# SVP26 – Protein SVP26, Saccharomyces cerevisiae

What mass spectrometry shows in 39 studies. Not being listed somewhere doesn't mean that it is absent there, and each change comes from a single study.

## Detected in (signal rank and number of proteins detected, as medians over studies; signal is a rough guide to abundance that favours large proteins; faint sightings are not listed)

cultured cells; no. 1700 of 3800 (33 studies, middle half 1500 to 2300)

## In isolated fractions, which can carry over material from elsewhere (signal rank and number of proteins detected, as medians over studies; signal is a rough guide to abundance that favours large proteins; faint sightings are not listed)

cultured cells, ER membranes, Elo3 immunoisolation; no. 270 of 2100 (1 study)
cultured cells, vacuolar membrane; no. 350 of 2600 (1 study)
cultured cells, ER membranes, Rtn1 immunoisolation; no. 330 of 2300 (1 study)
cultured cells, mitochondria; no. 820 of 4100 (1 study)

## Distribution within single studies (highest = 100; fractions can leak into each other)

fractions of cultured cells: ER membranes, Rtn1 immunoisolation 100, carbonate-washed membranes 26, crude membranes 11, whole 4

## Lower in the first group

42 °C for 60 min vs 25 °C, Hsf1-depleted Msn2/4-deleted cells — Saccharomyces cerevisiae cells — 2.6x (n=3)
desiccated and rehydrated soluble fraction vs total lysate — clarified lysate of Saccharomyces cerevisiae BY4742 cells from log-phase culture — 2.3x (n=3)

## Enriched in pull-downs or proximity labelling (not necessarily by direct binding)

HA-PUB1 WT pull-down vs background control pull-down — anti-HA pull-downs from Saccharomyces cerevisiae cell lysates — 3.5x (n=5)
ALFA-tagged Lcb1 pull-down vs untagged control pull-down — anti-ALFA pull-downs from Saccharomyces cerevisiae cells — 5.4x (n=3)
Phb2-FLAG pull-down vs untagged wild-type control, LDS elution — anti-FLAG pull-downs from lysed mitochondria of Saccharomyces cerevisiae — quantified only in Phb2-FLAG (n=3)

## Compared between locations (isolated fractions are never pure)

Elo3-isolated ER membranes vs whole cell lysate — Saccharomyces cerevisiae cells expressing Elo3 bait grown in SCD complete medium — 27x higher (n=3)
Rtn1-isolated ER membranes vs whole cell lysate — Saccharomyces cerevisiae cells expressing Rtn1 bait grown in SCD complete medium — 21x higher (n=3)